# Citrobacter rodentium espD – T3SS translocator protein EspD

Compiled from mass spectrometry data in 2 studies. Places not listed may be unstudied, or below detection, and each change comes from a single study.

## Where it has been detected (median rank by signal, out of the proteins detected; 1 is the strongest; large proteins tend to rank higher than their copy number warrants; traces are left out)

- colon epithelium (Mus musculus with Citrobacter rodentium) [no. 2200 of 6300 (1 study)]

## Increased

- EpCAM+ colonic epithelial cells sorted from distal colon of C57BL/6 mice | wild-type C. rodentium-attached cells (6 dpi) vs uninfected | 14x (n=3)
- EpCAM+ colonic epithelial cells sorted from distal colon of C57BL/6 mice | CRM12 C. rodentium-attached cells (6 dpi) vs uninfected | 5.4x (n=3)
- EpCAM+ colonic epithelial cells sorted from distal colon of C57BL/6 mice | C. rodentium-attached vs non-attached cells, wild-type infection at 6 dpi | 4.9x (n=3)
- EpCAM+ colonic epithelial cells sorted from distal colon of C57BL/6 mice | C. rodentium-attached vs non-attached cells, CRM12 infection at 6 dpi | 3.5x (n=3)